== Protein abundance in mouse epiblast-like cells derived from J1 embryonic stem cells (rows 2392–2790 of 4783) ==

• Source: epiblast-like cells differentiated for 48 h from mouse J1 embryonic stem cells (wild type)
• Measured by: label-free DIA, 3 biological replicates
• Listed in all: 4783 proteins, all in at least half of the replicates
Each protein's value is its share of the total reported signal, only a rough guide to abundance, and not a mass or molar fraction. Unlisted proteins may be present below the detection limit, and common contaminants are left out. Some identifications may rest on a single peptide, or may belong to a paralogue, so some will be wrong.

• CD2 antigen cytoplasmic tail-binding protein 2 (Cd2bp2) — 36 ppm
• Calcium-binding protein 39 (Cab39) — 36 ppm
• AP-1 complex subunit gamma-1 (Ap1g1) — 36 ppm
• G2 and S phase-expressed protein 1 (Gtse1) — 36 ppm
• Nuclear respiratory factor 1 (Nrf1) — 36 ppm
• Actin-related protein 2/3 complex subunit 3 (Arpc3) — 36 ppm
• Protein FAM32A (Fam32a) — 36 ppm
• Vesicle-trafficking protein SEC22b (Sec22b) — 36 ppm
• Protein HEXIM1 (Hexim1) — 36 ppm
• Zinc finger and BTB domain-containing protein 48 (Zbtb48) — 36 ppm
• Vacuolar ATPase assembly protein VMA22 (Vma22) — 36 ppm
• Cyclic AMP-responsive element-binding protein 1 (Creb1) — 36 ppm
• Small ribosomal subunit protein uS10m (Mrps10) — 36 ppm
• Zinc finger protein 185 (Zfp185) — 36 ppm
• Deoxyhypusine hydroxylase (Dohh) — 36 ppm
• Cytoplasmic aconitate hydratase (Aco1) — 36 ppm
• Mediator of RNA polymerase II transcription subunit 20 (Med20) — 36 ppm
• Segment polarity protein dishevelled homolog DVL-2 (Dvl2) — 36 ppm
• Transmembrane protein 43 (Tmem43) — 36 ppm
• Ubiquitin carboxyl-terminal hydrolase 19 (Usp19) — 36 ppm
• 182 kDa tankyrase-1-binding protein (Tnks1bp1) — 36 ppm
• Pyroglutamyl-peptidase 1 (Pgpep1) — 36 ppm
• Protein SHQ1 homolog (Shq1) — 36 ppm
• Activating transcription factor 7-interacting protein 1 (Atf7ip) — 36 ppm
• Calponin-2 (Cnn2) — 36 ppm
• V-type proton ATPase subunit D (Atp6v1d) — 36 ppm
• FUN14 domain-containing protein 2 (Fundc2) — 36 ppm
• Protein polybromo-1 (Pbrm1) — 36 ppm
• Tubulin-specific chaperone E (Tbce) — 35 ppm
• Exocyst complex component 3 (Exoc3) — 35 ppm
• Outer kinetochore KNL1 complex subunit ZWINT (Zwint) — 35 ppm
• Serine/threonine-protein kinase MARK2 (Mark2) — 35 ppm
• Translocation protein SEC63 homolog (Sec63) — 35 ppm
• ADP-ribose pyrophosphatase, mitochondrial (Nudt9) — 35 ppm
• CCR4-NOT transcription complex subunit 8 (Cnot8) — 35 ppm
• Neuroguidin (Ngdn) — 35 ppm
• Myosin, light chain 12A, regulatory, non-sarcomeric (Myl12a) — 35 ppm
• Coiled-coil and C2 domain-containing protein 1B (Cc2d1b) — 35 ppm
• Centrosomal protein 43 (Cep43) — 35 ppm
• EKC/KEOPS complex subunit GON7 (Gon7) — 35 ppm
• N-alpha-acetyltransferase 40 (Naa40) — 35 ppm
• Very-long-chain (3R)-3-hydroxyacyl-CoA dehydratase 3 (Hacd3) — 35 ppm
• Dolichyl-phosphate beta-glucosyltransferase (Alg5) — 35 ppm
• Coiled-coil domain-containing protein 174 (Ccdc174) — 35 ppm
• Cytosolic Fe-S cluster assembly factor NUBP2 (Nubp2) — 35 ppm
• Vacuolar-sorting protein SNF8 (Snf8) — 35 ppm
• CDKN2AIP N-terminal-like protein (Cdkn2aipnl) — 35 ppm
• OCIA domain-containing protein 1 (Ociad1) — 35 ppm
• CDKN2A-interacting protein (Cdkn2aip) — 35 ppm
• GTPase KRas (Kras) — 35 ppm
• DNA polymerase beta (Polb) — 35 ppm
• Cytoplasmic dynein 1 light intermediate chain 2 (Dync1li2) — 35 ppm
• Crooked neck-like protein 1 (Crnkl1) — 35 ppm
• non-specific serine/threonine protein kinase (Pak1) — 35 ppm
• DnaJ homolog subfamily A member 3, mitochondrial (Dnaja3) — 35 ppm
• Ubiquitin carboxyl-terminal hydrolase 39 (Usp39) — 35 ppm
• Protein LLP homolog (Llph) — 35 ppm
• Nicotinate-nucleotide pyrophosphorylase [carboxylating] (Qprt) — 35 ppm
• Mitotic spindle assembly checkpoint protein MAD1 (Mad1l1) — 35 ppm
• Ribosomal RNA small subunit methyltransferase NEP1 (Emg1) — 35 ppm
• Actin-related protein 2/3 complex subunit 1A (Arpc1a) — 35 ppm
• Ubiquitin carboxyl-terminal hydrolase 8 (Usp8) — 35 ppm
• N(6)-adenosine-methyltransferase catalytic subunit METTL3 (Mettl3) — 35 ppm
• NADH dehydrogenase [ubiquinone] iron-sulfur protein 8, mitochondrial (Ndufs8) — 35 ppm
• Estradiol 17-beta-dehydrogenase 11 (Hsd17b11) — 35 ppm
• Phosphatidylserine decarboxylase proenzyme, mitochondrial (Pisd) — 35 ppm
• Glycogen synthase kinase-3 beta (Gsk3b) — 35 ppm
• Intercellular adhesion molecule 1 (Icam1) — 35 ppm
• Ataxin-10 (Atxn10) — 35 ppm
• Protein HGH1 homolog (Hgh1) — 35 ppm
• Cytoskeleton-associated protein 2 (Ckap2) — 35 ppm
• Pleckstrin homology domain-containing family A member 2 (Plekha2) — 35 ppm
• Leucine carboxyl methyltransferase 1 (Lcmt1) — 35 ppm
• DNA-directed RNA polymerase I subunit RPA49 (Polr1e) — 34 ppm
• DNA replication complex GINS protein PSF1 (Gins1) — 34 ppm
• Dynein axonemal assembly factor 5 (Dnaaf5) — 34 ppm
• POU domain, class 2, transcription factor 1 (Pou2f1) — 34 ppm
• PIH1 domain-containing protein 1 (Pih1d1) — 34 ppm
• Widely-interspaced zinc finger motifs (Wiz) — 34 ppm
• Mitochondrial import inner membrane translocase subunit Tim10 (Timm10) — 34 ppm
• ADP-ribosylation factor-like protein 1 (Arl1) — 34 ppm
• Growth factor receptor-bound protein 2 (Grb2) — 34 ppm
• Phosphatidylinositol 5-phosphate 4-kinase type-2 beta (Pip4k2b) — 34 ppm
• Centromere protein V (Cenpv) — 34 ppm
• Ubiquitin-protein ligase E3A (Ube3a) — 34 ppm
• CXXC motif containing zinc binding protein (Czib) — 34 ppm
• Kinesin-like protein KIF15 (Kif15) — 34 ppm
• Nucleoporin SEH1 (Seh1l) — 34 ppm
• Xaa-Pro dipeptidase (Pepd) — 34 ppm
• Trafficking protein particle complex subunit 2 (Trappc2) — 34 ppm
• 5'(3')-deoxyribonucleotidase, cytosolic type (Nt5c) — 34 ppm
• Retinoblastoma-binding protein 5 (Rbbp5) — 34 ppm
• Actin-related protein 2/3 complex subunit 2 (Arpc2) — 34 ppm
• V-type proton ATPase subunit H (Atp6v1h) — 34 ppm
• Fermitin family homolog 2 (Fermt2) — 34 ppm
• Junctional adhesion molecule B (Jam2) — 34 ppm
• NADH dehydrogenase [ubiquinone] 1 beta subcomplex subunit 3 (Ndufb3) — 34 ppm
• Profilin-3 (Pfn3) — 34 ppm
• Proline-rich AKT1 substrate 1 (Akt1s1) — 34 ppm
• PRKR-interacting protein 1 (Prkrip1) — 34 ppm
• Protein phosphatase 1 regulatory subunit 21 (Ppp1r21) — 34 ppm
• Protein FAM98A (Fam98a) — 34 ppm
• Speckle targeted PIP5K1A-regulated poly(A) polymerase (Tut1) — 34 ppm
• Coatomer subunit gamma-1 (Copg1) — 34 ppm
• Coronin-1B (Coro1b) — 34 ppm
• Solute carrier family 4 (anion exchanger), member 1, adaptor protein (Slc4a1ap) — 34 ppm
• ADP-ribosylation factor-binding protein GGA3 (Gga3) — 34 ppm
• 5'-deoxynucleotidase HDDC2 (Hddc2) — 34 ppm
• Cytoplasmic tRNA 2-thiolation protein 2 (Ctu2) — 34 ppm
• Transducin-like enhancer protein 3 (Tle3) — 34 ppm
• E3 ubiquitin-protein ligase RNF114 (Rnf114) — 34 ppm
• YLP motif-containing protein 1 (Ylpm1) — 34 ppm
• Ciliary rootlet coiled-coil protein 2 (Crocc2) — 34 ppm
• Geranylgeranyl transferase type-2 subunit beta (Rabggtb) — 34 ppm
• Chromosome alignment-maintaining phosphoprotein 1 (Champ1) — 33 ppm
• Acylphosphatase-1 (Acyp1) — 33 ppm
• Sterol O-acyltransferase 1 (Soat1) — 33 ppm
• Lethal(3)malignant brain tumor-like protein 2 (L3mbtl2) — 33 ppm
• Glutamine and serine-rich protein 1 (Qser1) — 33 ppm
• BOS complex subunit NOMO1 (Nomo1) — 33 ppm
• Thioredoxin-related transmembrane protein 2 (Tmx2) — 33 ppm
• Dual specificity protein phosphatase (Dusp9) — 33 ppm
• Syntaxin-3 (Stx3) — 33 ppm
• UDP-glucose:glycoprotein glucosyltransferase 1 (Uggt1) — 33 ppm
• Tyrosine--tRNA ligase, mitochondrial (Yars2) — 33 ppm
• Ubiquitin-like modifier-activating enzyme 5 (Uba5) — 33 ppm
• Transcriptional repressor CTCF (Ctcf) — 33 ppm
• Nuclear cap-binding protein subunit 2 (Ncbp2) — 33 ppm
• Zinc finger MYM-type protein 4 (Zmym4) — 33 ppm
• E3 ubiquitin-protein ligase ZFP91 (Zfp91) — 33 ppm
• Protein phosphatase 1B (Ppm1b) — 33 ppm
• Guanine nucleotide-binding protein G(I)/G(S)/G(O) subunit gamma-2 (Gng2) — 33 ppm
• Integrator complex subunit 1 (Ints1) — 33 ppm
• Large ribosomal subunit protein uL29m (Mrpl47) — 33 ppm
• CDK-activating kinase assembly factor MAT1 (Mnat1) — 33 ppm
• L-threonine 3-dehydrogenase, mitochondrial (Tdh) — 33 ppm
• Proteasome activator complex subunit 4 (Psme4) — 33 ppm
• ATPase WRNIP1 (Wrnip1) — 33 ppm
• Methylcytosine dioxygenase TET1 (Tet1) — 33 ppm
• DnaJ heat shock protein family (Hsp40) member C13 (Dnajc13) — 33 ppm
• Large ribosomal subunit protein uL15m (Mrpl15) — 33 ppm
• Torsin-1A-interacting protein 2 (Tor1aip2) — 33 ppm
• Zinc finger protein ZIC 2 (Zic2) — 33 ppm
• Sphingosine-1-phosphate lyase 1 (Sgpl1) — 33 ppm
• RNA-binding protein with multiple splicing (Rbpms) — 33 ppm
• DNA-directed RNA polymerase I subunit RPA2 (Polr1b) — 33 ppm
• Death-inducer obliterator 1 (Dido1) — 33 ppm
• Protein phosphatase methylesterase 1 (Ppme1) — 33 ppm
• Slc35a4 — 33 ppm
• Protein canopy homolog 3 (Cnpy3) — 33 ppm
• RNA polymerase II-associated protein 1 (Rpap1) — 33 ppm
• Transportin-2 (Tnpo2) — 32 ppm
• Phosphopentomutase (Pgm2) — 32 ppm
• Zinc finger protein 609 (Znf609) — 32 ppm
• GTPase-activating protein and VPS9 domain-containing protein 1 (Gapvd1) — 32 ppm
• 7SK snRNA methylphosphate capping enzyme (Mepce) — 32 ppm
• Splicing regulatory glutamine/lysine-rich protein 1 (Srek1) — 32 ppm
• Chromosome transmission fidelity protein 18 homolog (Chtf18) — 32 ppm
• SWI/SNF-related matrix-associated actin-dependent regulator of chromatin subfamily D member 2 (Smarcd2) — 32 ppm
• Selenocysteine lyase (Scly) — 32 ppm
• Charged multivesicular body protein 1B1 (Chmp1b1) — 32 ppm
• Single-stranded DNA-binding protein (Ssbp1) — 32 ppm
• Chromosome-associated kinesin KIF4 (Kif4) — 32 ppm
• RNA polymerase-associated protein RTF1 homolog (Rtf1) — 32 ppm
• Histidine--tRNA ligase, mitochondrial (Hars2) — 32 ppm
• Alpha-adducin (Add1) — 32 ppm
• Protein arginine N-methyltransferase 3 (Prmt3) — 32 ppm
• Charged multivesicular body protein 7 (Chmp7) — 32 ppm
• Ribosome biogenesis protein NSA2 homolog (Nsa2) — 32 ppm
• N(6)-adenosine-methyltransferase non-catalytic subunit METTL14 (Mettl14) — 32 ppm
• G2/mitotic-specific cyclin-B1 (Ccnb1) — 32 ppm
• MORC family CW-type zinc finger protein 3 (Morc3) — 32 ppm
• Transcription termination factor 2 (Ttf2) — 32 ppm
• Integrin alpha-3 (Itga3) — 32 ppm
• Peroxisomal trans-2-enoyl-CoA reductase (Pecr) — 32 ppm
• Cell division cycle protein 27 homolog (Cdc27) — 32 ppm
• HAUS augmin-like complex subunit 3 (Haus3) — 32 ppm
• Methionine aminopeptidase 1 (Metap1) — 32 ppm
• Bromodomain-containing protein 4 (Brd4) — 32 ppm
• Metaxin-1 (Mtx1) — 32 ppm
• Pyridoxal kinase (Pdxk) — 32 ppm
• La-related protein 4B (Larp4b) — 32 ppm
• Growth hormone-regulated TBC protein 1 (Grtp1) — 32 ppm
• Serine/threonine-protein kinase VRK2 (Vrk2) — 32 ppm
• Nuclear nucleic acid-binding protein C1D (C1d) — 32 ppm
• Proteasome inhibitor PI31 subunit (Psmf1) — 32 ppm
• Proteasome assembly chaperone 2 (Psmg2) — 32 ppm
• Leucine zipper transcription factor-like protein 1 (Lztfl1) — 32 ppm
• Tight junction-associated protein 1 (Tjap1) — 32 ppm
• Aspartate--tRNA ligase, mitochondrial (Dars2) — 32 ppm
• A-kinase anchor protein 8-like (Akap8l) — 32 ppm
• Ras-related protein Rap-2b (Rap2b) — 32 ppm
• Transcription factor E3 (Tfe3) — 32 ppm
• Polymerase delta-interacting protein 2 (Poldip2) — 32 ppm
• Protein argonaute-1 (Ago1) — 32 ppm
• Gamma-soluble NSF attachment protein (Napg) — 32 ppm
• Nucleoporin NDC1 (Ndc1) — 32 ppm
• Phosphatidylinositol 3-kinase catalytic subunit type 3 (Pik3c3) — 32 ppm
• Serine/threonine-protein phosphatase 2A 56 kDa regulatory subunit gamma isoform (Ppp2r5c) — 32 ppm
• Armadillo repeat-containing protein 8 (Armc8) — 32 ppm
• GrpE protein homolog 2, mitochondrial (Grpel2) — 31 ppm
• RalBP1-associated Eps domain-containing protein 1 (Reps1) — 31 ppm
• Amino acid transporter (Slc1a5) — 31 ppm
• WD repeat-containing protein 76 (Wdr76) — 31 ppm
• Fructose-2,6-bisphosphatase TIGAR (Tigar) — 31 ppm
• Gem-associated protein 6 (Gemin6) — 31 ppm
• Transcription factor 7-like 1 (Tcf7l1) — 31 ppm
• Golgi to ER traffic protein 4 homolog (Get4) — 31 ppm
• Epsin-2 (Epn2) — 31 ppm
• Actin-binding protein WASF2 (Wasf2) — 31 ppm
• DnaJ homolog subfamily C member 10 (Dnajc10) — 31 ppm
• Acid ceramidase (Asah1) — 31 ppm
• ADP-ribosylation factor-like protein 2 (Arl2) — 31 ppm
• Glutathione S-transferase LANCL1 (Lancl1) — 31 ppm
• 2-oxoglutarate dehydrogenase-like, mitochondrial (Ogdhl) — 31 ppm
• (E3-independent) E2 ubiquitin-conjugating enzyme UBE2O (Ube2o) — 31 ppm
• Zinc finger protein 989 (Zfp989) — 31 ppm
• WD repeat domain phosphoinositide-interacting protein 2 (Wipi2) — 31 ppm
• Dynein axonemal assembly factor 10 (Dnaaf10) — 31 ppm
• Protein BANP (Banp) — 31 ppm
• Induced myeloid leukemia cell differentiation protein Mcl-1 homolog (Mcl1) — 31 ppm
• Mitochondrial inner membrane m-AAA protease component AFG3L2 (Afg3l2) — 31 ppm
• Serine/threonine-protein kinase PLK1 (Plk1) — 31 ppm
• Ran-binding protein 9 (Ranbp9) — 31 ppm
• Mitochondrial transcription rescue factor 1 (Mtres1) — 31 ppm
• Intersectin-1 (Itsn1) — 31 ppm
• Myb/SANT-like DNA-binding domain-containing protein 2 (Msantd2) — 31 ppm
• Nuclear pore membrane glycoprotein 210 (Nup210) — 31 ppm
• SURP and G-patch domain-containing protein 1 (Sugp1) — 31 ppm
• Synaptobrevin homolog YKT6 (Ykt6) — 31 ppm
• Ribosyldihydronicotinamide dehydrogenase [quinone] (Nqo2) — 31 ppm
• DNA topoisomerase 3-beta-1 (Top3b) — 31 ppm
• Deoxycytidine kinase (Dck) — 31 ppm
• Septin-6 (Septin6) — 31 ppm
• Small ribosomal subunit protein uS5m (Mrps5) — 31 ppm
• Protein kinase C iota type (Prkci) — 31 ppm
• UBX domain-containing protein 4 (Ubxn4) — 31 ppm
• THO complex 5 (Thoc5) — 31 ppm
• Drebrin (Dbn1) — 31 ppm
• Lipid droplet-regulating VLDL assembly factor AUP1 (Aup1) — 31 ppm
• Inositol hexakisphosphate and diphosphoinositol-pentakisphosphate kinase 2 (Ppip5k2) — 31 ppm
• 1-phosphatidylinositol 4,5-bisphosphate phosphodiesterase beta-3 (Plcb3) — 31 ppm
• Tuftelin-interacting protein 11 (Tfip11) — 31 ppm
• RELT-like protein 1 (Rell1) — 31 ppm
• Cholesin (Chlsn) — 31 ppm
• Protein BRICK1 (Brk1) — 31 ppm
• Exosome complex component RRP43 (Exosc8) — 30 ppm
• Regulation of nuclear pre-mRNA domain-containing protein 1A (Rprd1a) — 30 ppm
• Mediator of RNA polymerase II transcription subunit 17 (Med17) — 30 ppm
• Upstream-binding protein 1 (Ubp1) — 30 ppm
• Aurora kinase B (Aurkb) — 30 ppm
• Transcription factor JunD (Jund) — 30 ppm
• Ras-related protein Ral-A (Rala) — 30 ppm
• Histone H2AX (H2ax) — 30 ppm
• Transcription initiation factor IIB (Gtf2b) — 30 ppm
• Nucleolar protein 10 (Nol10) — 30 ppm
• Cell division cycle protein 20 homolog (Cdc20) — 30 ppm
• Interferon-related developmental regulator 1 (Ifrd1) — 30 ppm
• AP-2 complex subunit alpha-2 (Ap2a2) — 30 ppm
• E3 ubiquitin-protein ligase UBR4 (Ubr4) — 30 ppm
• Sodium-coupled neutral amino acid symporter 2 (Slc38a2) — 30 ppm
• Protein farnesyltransferase/geranylgeranyltransferase type-1 subunit alpha (Fnta) — 30 ppm
• Interferon-related developmental regulator 2 (Ifrd2) — 30 ppm
• DNA-directed RNA polymerase III subunit RPC7 (Polr3g) — 30 ppm
• Nucleobindin-1 (Nucb1) — 30 ppm
• Dolichyl-diphosphooligosaccharide--protein glycosyltransferase subunit STT3B (Stt3b) — 30 ppm
• Acyl-coenzyme A thioesterase 9, mitochondrial (Acot9) — 30 ppm
• Translation initiation factor IF-2, mitochondrial (Mtif2) — 30 ppm
• NADH dehydrogenase [ubiquinone] 1 alpha subcomplex subunit 5 (Ndufa5) — 30 ppm
• Signal peptidase complex catalytic subunit SEC11A (Sec11a) — 30 ppm
• Protein disulfide isomerase Creld2 (Creld2) — 30 ppm
• Elongator complex protein 5 (Elp5) — 30 ppm
• Protein canopy homolog 4 (Cnpy4) — 30 ppm
• PDZ domain-containing protein GIPC1 (Gipc1) — 30 ppm
• COP9 signalosome complex subunit 7b (Cops7b) — 30 ppm
• Kinesin-like protein KIF20B (Kif20b) — 30 ppm
• Iron-sulfur cluster transfer protein NUBPL (Nubpl) — 30 ppm
• Zinc finger protein 830 (Znf830) — 30 ppm
• tRNA-splicing endonuclease subunit Sen34 (Tsen34) — 30 ppm
• Exosome complex component RRP40 (Exosc3) — 30 ppm
• Nectin-2 (Nectin2) — 30 ppm
• Lariat debranching enzyme (Dbr1) — 30 ppm
• Transcription factor SOX-15 (Sox15) — 30 ppm
• Armadillo repeat-containing protein 10 (Armc10) — 30 ppm
• Cleavage stimulation factor subunit 1 (Cstf1) — 30 ppm
• Spermatogenesis-defective protein 39 homolog (Vipas39) — 30 ppm
• Protein unc-45 homolog A (Unc45a) — 30 ppm
• L-aminoadipate-semialdehyde dehydrogenase-phosphopantetheinyl transferase (Aasdhppt) — 30 ppm
• Mannose-6-phosphate isomerase (Mpi) — 30 ppm
• Optineurin (Optn) — 30 ppm
• Pre-mRNA-splicing factor SYF1 (Xab2) — 29 ppm
• PIN2/TERF1-interacting telomerase inhibitor 1 (Pinx1) — 29 ppm
• Ribosome quality control complex subunit NEMF (Nemf) — 29 ppm
• Rho GTPase-activating protein 17 (Arhgap17) — 29 ppm
• Centromere/kinetochore protein zw10 homolog (Zw10) — 29 ppm
• Focal adhesion kinase 1 (Ptk2) — 29 ppm
• Immunoglobulin-binding protein 1 (Igbp1) — 29 ppm
• Large ribosomal subunit protein mL53 (Mrpl53) — 29 ppm
• Protein BUD31 homolog (Bud31) — 29 ppm
• Serine protease HTRA2, mitochondrial (Htra2) — 29 ppm
• N-alpha-acetyltransferase 35, NatC auxiliary subunit (Naa35) — 29 ppm
• Probable ATP-dependent RNA helicase DDX41 (Ddx41) — 29 ppm
• Large ribosomal subunit protein mL48 (Mrpl48) — 29 ppm
• Zinc finger CCHC domain-containing protein 3 (Zcchc3) — 29 ppm
• Filamin-C (Flnc) — 29 ppm
• UBX domain-containing protein 2B (Ubxn2b) — 29 ppm
• Citramalyl-CoA lyase, mitochondrial (Clybl) — 29 ppm
• Mannosyl-oligosaccharide glucosidase (Mogs) — 29 ppm
• Osteoclast-stimulating factor 1 (Ostf1) — 29 ppm
• Nucleotide exchange factor SIL1 (Sil1) — 29 ppm
• Cleavage and polyadenylation specificity factor subunit 1 (Cpsf1) — 29 ppm
• Flotillin-2 (Flot2) — 29 ppm
• Large ribosomal subunit protein uL10m (Mrpl10) — 29 ppm
• Core-binding factor subunit beta (Cbfb) — 29 ppm
• Spermine synthase (Sms) — 29 ppm
• Homeobox protein OTX2 (Otx2) — 29 ppm
• Ganglioside GM2 activator (Gm2a) — 29 ppm
• Heme oxygenase 2 (Hmox2) — 29 ppm
• E1A-binding protein p400 (Ep400) — 29 ppm
• HAUS augmin-like complex subunit 8 (Haus8) — 29 ppm
• Charged multivesicular body protein 1a (Chmp1a) — 29 ppm
• Mediator of RNA polymerase II transcription subunit 18 (Med18) — 29 ppm
• NADH dehydrogenase [ubiquinone] 1 alpha subcomplex subunit 12 (Ndufa12) — 29 ppm
• NudC domain-containing protein 1 (Nudcd1) — 29 ppm
• Coiled-coil-helix-coiled-coil-helix domain-containing protein 5 (Chchd5) — 29 ppm
• Small ribosomal subunit protein uS15m (Mrps15) — 29 ppm
• BEN domain-containing protein 3 (Bend3) — 29 ppm
• Nucleolar protein 12 (Nol12) — 29 ppm
• Nucleoporin NUP35 (Nup35) — 29 ppm
• Zinc finger CCCH domain-containing protein 13 (Zc3h13) — 29 ppm
• EARP and GARP complex-interacting protein 1 (Eipr1) — 29 ppm
• Pumilio homolog 1 (Pum1) — 29 ppm
• Cell surface glycoprotein MUC18 (Mcam) — 29 ppm
• RNA binding motif protein 6 (Rbm6) — 29 ppm
• Cystathionine beta-synthase (Cbs) — 29 ppm
• Keratin, type I cytoskeletal 18 (Krt18) — 29 ppm
• Probable E3 ubiquitin-protein ligase HERC4 (Herc4) — 29 ppm
• EEF1AKMT4-ECE2 readthrough transcript protein (Eef1akmt4-Ece2/Eef1akmt4) — 29 ppm
• Atlastin-2 (Atl2) — 29 ppm
• ADP-ribose glycohydrolase OARD1 (Oard1) — 29 ppm
• U4/U6.U5 small nuclear ribonucleoprotein 27 kDa protein (Snrnp27) — 29 ppm
• Nidogen-1 (Nid1) — 29 ppm
• FMR1 autosomal homolog 2 (Fxr2) — 29 ppm
• 5'-AMP-activated protein kinase catalytic subunit alpha-1 (Prkaa1) — 29 ppm
• Zinc finger MYM-type protein 2 (Zmym2) — 29 ppm
• 2-oxoisovalerate dehydrogenase subunit alpha (Bckdha) — 29 ppm
• Gap junction alpha-1 protein (Gja1) — 29 ppm
• Transport and Golgi organization protein 1 homolog (Mia3) — 29 ppm
• THO complex subunit 6 homolog (Thoc6) — 29 ppm
• Double-stranded RNA-binding protein Staufen homolog 1 (Stau1) — 29 ppm
• Probable helicase senataxin (Setx) — 29 ppm
• Telomerase-binding protein EST1A (Smg6) — 29 ppm
• Ubiquitin-associated protein 1 (Ubap1) — 29 ppm
• Integrator complex subunit 4 (Ints4) — 29 ppm
• Aminopeptidase B (Rnpep) — 28 ppm
• Myeloid leukemia factor 2 (Mlf2) — 28 ppm
• Golgi-associated plant pathogenesis-related protein 1 (Glipr2) — 28 ppm
• Small ribosomal subunit protein bS16m (Mrps16) — 28 ppm
• Mediator of RNA polymerase II transcription subunit 9 (Med9) — 28 ppm
• Origin recognition complex subunit 4 (Orc4) — 28 ppm
• Small ribosomal subunit protein mS27 (Mrps27) — 28 ppm
• Programmed cell death protein 6 (Pdcd6) — 28 ppm
• tRNA-specific adenosine deaminase 1 (Adat1) — 28 ppm
• Plectin (Plec) — 28 ppm
• Rootletin (Crocc) — 28 ppm
• Large ribosomal subunit protein mL50 (Mrpl50) — 28 ppm
• Remodeling and spacing factor 1 (Rsf1) — 28 ppm
• Monocarboxylate transporter 1 (Slc16a1) — 28 ppm
• Tyrosine-protein kinase ABL2 (Abl2) — 28 ppm
• Low-density lipoprotein receptor-related protein 2 (Lrp2) — 28 ppm
• Gm10324 — 28 ppm
• LIM domain and actin-binding protein 1 (Lima1) — 28 ppm
• Growth/differentiation factor 3 (Gdf3) — 28 ppm
• Adapter Sh3bgrl (Sh3bgrl) — 28 ppm
• AT-rich interactive domain-containing protein 3B (Arid3b) — 28 ppm
• Glutamine amidotransferase-like class 1 domain-containing protein 3, mitochondrial (Gatd3) — 28 ppm
• SIN3-HDAC complex-associated factor (Sinhcaf) — 28 ppm
• YEATS domain-containing protein 2 (Yeats2) — 28 ppm
• Protein regulator of cytokinesis 1 (Prc1) — 28 ppm
• B-cell CLL/lymphoma 7 protein family member B (Bcl7b) — 28 ppm
• SKA complex subunit 3 (Ska3) — 28 ppm
• Negative elongation factor A (Nelfa) — 28 ppm
• Protein transport protein Sec23B (Sec23b) — 28 ppm
• Rho guanine nucleotide exchange factor 2 (Arhgef2) — 28 ppm
• Vesicle transport protein USE1 (Use1) — 28 ppm
• rRNA-processing protein FCF1 homolog (Fcf1) — 28 ppm
• Tensin-3 (Tns3) — 28 ppm
• POU domain, class 3, transcription factor 1 (Pou3f1) — 28 ppm
• Large ribosomal subunit protein mL44 (Mrpl44) — 28 ppm
• Dynactin subunit 1 (Dctn1) — 28 ppm
• Zinc finger CCCH type containing 7B (Zc3h7b) — 28 ppm
• DNA/RNA-binding protein KIN17 (Kin) — 28 ppm
• Selenoprotein H (Selenoh) — 28 ppm
• Junctional adhesion molecule A (F11r) — 28 ppm
• Glycogen phosphorylase, brain form (Pygb) — 28 ppm
• Translin-associated protein X (Tsnax) — 28 ppm
• AMP deaminase 2 (Ampd2) — 28 ppm
• WASH complex subunit 1 (Washc1) — 28 ppm
• Histone-lysine N-methyltransferase SETDB1 (Setdb1) — 28 ppm